# Dpp7 Dipeptidyl peptidase 2, Cricetulus griseus

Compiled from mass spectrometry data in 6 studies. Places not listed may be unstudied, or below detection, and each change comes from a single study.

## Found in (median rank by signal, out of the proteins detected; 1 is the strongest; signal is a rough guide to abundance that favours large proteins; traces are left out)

- CHO-K1GS cells	#900 of 4700 (1 study)
- CHO cells	#440 of 1100 (1 study)
- CHO-K1 cells	#810 of 3700 (4 studies, 300 to 1400)
- V79 cells	#710 of 2200 (1 study)

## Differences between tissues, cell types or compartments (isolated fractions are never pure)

- small extracellular vesicles vs microvesicles, late death phase, in Cricetulus griseus CHO-K1 cells: quantified only in EV late death (n=2)